# Gallus gallus RMND5A (RING-type E3 ubiquitin transferase)

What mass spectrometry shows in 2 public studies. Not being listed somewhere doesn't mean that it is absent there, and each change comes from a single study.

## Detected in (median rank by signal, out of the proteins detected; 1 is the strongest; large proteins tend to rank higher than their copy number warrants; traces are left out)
  midbrain [no. 3000 of 5800 (1 study)]
  chondrogenic micromass culture [no. 3500 of 5900 (1 study)]

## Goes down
  day 15 vs day 1 of chondrogenic culture — chondrogenic micromass cultures from chicken embryonic limb bud chondroprogenitor cells — 1.7-fold (n=3)
  day 6 vs day 1 of chondrogenic culture — chondrogenic micromass cultures from chicken embryonic limb bud chondroprogenitor cells — 1.5-fold (n=3)